== DBP2 (ATP-dependent RNA helicase DBP2) in Saccharomyces cerevisiae ==

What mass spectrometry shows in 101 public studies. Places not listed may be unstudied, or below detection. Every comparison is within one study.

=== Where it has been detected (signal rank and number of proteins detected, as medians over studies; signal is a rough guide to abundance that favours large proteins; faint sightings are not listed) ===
• cultured cells — #360 of 2900 (88 studies, middle half 260 to 580)
• colonies — #1000 of 2500 (1 study)

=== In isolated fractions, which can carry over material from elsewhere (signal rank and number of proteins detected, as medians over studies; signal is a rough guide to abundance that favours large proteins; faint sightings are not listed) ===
• cultured cells, crude membranes — #120 of 3500 (1 study)
• cultured cells, monosome fraction F1 — #76 of 1000 (1 study)
• cultured cells, pellet fraction (high molecular weight complexes) — #70 of 830 (1 study)
• cultured cells, ribosomes — #110 of 1900 (1 study)
• cultured cells, 78,000 g pellet — #150 of 2800 (1 study)
• cultured cells, insoluble fraction — #180 of 3000 (2 studies, 170 to 180)
• cultured cells, polysome fraction F2 (disomes) — #140 of 920 (1 study)
• cultured cells, 24,000 g pellet — #320 of 3400 (1 study)
• cultured cells, soluble fraction — #300 of 2700 (3 studies, 260 to 400)
• cultured cells, polysome fraction F3 — #170 of 840 (1 study)
• cultured cells, chromatin — #390 of 4300 (2 studies, 370 to 400)
• cultured cells, nucleus — #360 of 3400 (2 studies, 290 to 430)
• cultured cells, cytosol — #410 of 2600 (1 study)
• cultured cells, 1,000 g pellet — #630 of 3900 (1 study)
• cultured cells, 12,000 g pellet — #600 of 3600 (1 study)
• cultured cells, carbonate-washed membranes — #700 of 2900 (1 study)
• cultured cells, 3,000 g pellet — #890 of 3900 (1 study)
• cultured cells, 6,000 g pellet — #1000 of 4000 (1 study)

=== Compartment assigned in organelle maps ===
• nucleus — yeast cells
• ribosome — yeast cells

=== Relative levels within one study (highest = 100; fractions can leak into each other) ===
• fractions of cultured cells: crude membranes 100, whole 63, ER membranes, Rtn1 immunoisolation 33, carbonate-washed membranes 28
• fractions of cultured cells: 78,000 g pellet 100, 24,000 g pellet 30, cytosol 25, 1,000 g pellet 19, down to 6,000 g pellet 10

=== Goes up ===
• 24 h vs start of fermentation [Saccharomyces cerevisiae yeast cells in beer fermentation]: 3.1x (n=2)
• two-compartment scale-down system with glucose gradients vs single well-mixed chemostat [glucose-limited chemostat cultures of Saccharomyces cerevisiae CEN.PK113-7D]: 1.5x (n=18)
• 0.45 mM H2O2 (15 min) vs untreated, monosome fraction [sucrose gradient fractions of formaldehyde-crosslinked cytoplasmic extracts from Saccharomyces cerevisiae BY4741 cells]: 3.9x (n=4)
• 10 mM 3-AT (15 min) vs untreated, monosome fraction [sucrose gradient fractions of formaldehyde-crosslinked cytoplasmic extracts from Saccharomyces cerevisiae BY4741 cells]: 3.7x (n=4)
• 30 min recovery vs YPE growth, wild type [Saccharomyces cerevisiae cells]: 2.2x (n=3)
• 2 h recovery vs YPE growth, wild type [Saccharomyces cerevisiae cells]: 2.9x (n=3)
• SPO11 (DNA breaks) vs spo11-Y135F catalytic mutant (no breaks) [meiotic prophase-arrested ndt80 pph3 deletion Saccharomyces cerevisiae diploid cells]: 4.5x (n=3)

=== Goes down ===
• tunicamycin (4 h) vs untreated [wild-type Saccharomyces cerevisiae cells grown in SCD medium]: 2.6x (n=4)
• rpn4 deletion vs wild type, both untreated [wild-type Saccharomyces cerevisiae cells grown in SCD medium]: 1.7x (n=4)
• tunicamycin (4 h) vs untreated, in rpn4 deletion cells [wild-type Saccharomyces cerevisiae cells grown in SCD medium]: 1.9x (n=4)
• 42 °C for 30 min vs 25 °C [soluble fraction of Saccharomyces cerevisiae cultures]: 5.6x (n=6)
• 46 °C for 10 min vs 25 °C [soluble fraction of Saccharomyces cerevisiae cultures]: 52x (n=3)
• ups1Δ vs wild type [Saccharomyces cerevisiae cells grown in synthetic complete glucose medium]: 1.9x (n=4)
• 42 °C for 60 min vs 25 °C, wild type [Saccharomyces cerevisiae cells]: 2.8x (n=3)
• 42 °C for 60 min vs 25 °C, Hsf1-depleted Msn2/4-deleted cells [Saccharomyces cerevisiae cells]: 31x (n=3)
• 37 °C for 60 min vs 25 °C, Hsf1-depleted Msn2/4-deleted cells [Saccharomyces cerevisiae cells]: 1.5x (n=3)
• Hsf1 depletion with Msn2/Msn4 deletion vs wild type, at 25 °C [Saccharomyces cerevisiae cells]: 1.7x (n=3); this study has 3 more such comparisons
• 5 h vs 0 h in sporulation medium [diploid SK1 budding yeast cells]: 1.6x (n=3)
• 10 h vs 0 h in sporulation medium [diploid SK1 budding yeast cells]: 1.8x (n=3)
• 4 h at 37 °C vs 25 °C, wild type [BY4741 yeast cells grown in glycerol medium]: 2.9x (n=4)
• 41°C for 4 h vs 25°C, in wild-type [Saccharomyces cerevisiae BY4741 cells grown in YPD]: 2.4x (n=3)
• ethanol vs glucose as carbon source, wild type [Saccharomyces cerevisiae cells]: 3.8x (n=4)

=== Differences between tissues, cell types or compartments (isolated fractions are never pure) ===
• pellet vs supernatant fraction, unstressed [high-speed sedimentation fractions of cross-linked lysate of Saccharomyces cerevisiae cells expressing Myc-tagged Tpk3]: 7.7x higher (n=3)
• Elo3-isolated ER membranes vs whole cell lysate [Saccharomyces cerevisiae cells expressing Elo3 bait grown in SCD complete medium]: 2.9x lower (n=3)
• Rtn1-isolated ER membranes vs whole cell lysate [Saccharomyces cerevisiae cells expressing Rtn1 bait grown in SCD complete medium]: 2.7x lower (n=3)

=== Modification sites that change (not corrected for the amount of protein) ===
• S88 phosphorylation (P24783): 8 days of starvation vs exponential growth, both untreated [Saccharomyces cerevisiae cells grown in SD medium]: quantified only in exponential untreated (n=3)
• S88 phosphorylation (P24783): heat shock vs exponential growth, both untreated [Saccharomyces cerevisiae cells grown in SD medium]: 2.5x higher (n=3)
• S88 phosphorylation (P24783): starvation vs exponential growth [Saccharomyces cerevisiae BY4741 cells]: 14x lower (n=2)
• S90 phosphorylation (P24783): 8 days of starvation vs exponential growth, both untreated [Saccharomyces cerevisiae cells grown in SD medium]: 5.9x lower (n=3)
• S90 phosphorylation (P24783): heat shock vs exponential growth, both untreated [Saccharomyces cerevisiae cells grown in SD medium]: 2.5x higher (n=3)